**FTSJ3 pre-rRNA processing protein FTSJ3, Chlorocebus sabaeus**

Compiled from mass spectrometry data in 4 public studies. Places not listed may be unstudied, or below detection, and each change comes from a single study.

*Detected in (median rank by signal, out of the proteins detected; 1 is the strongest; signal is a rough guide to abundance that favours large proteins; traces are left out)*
* COS-7 cells — #780 of 7900 (1 study)
* Vero E6 cells (Chlorocebus sabaeus with Severe acute respiratory syndrome coronavirus 2) — #1000 of 4400 (3 studies, 270 to 1900)
* Vero E6 cells — #1200 of 5100 (2 studies, 480 to 1900)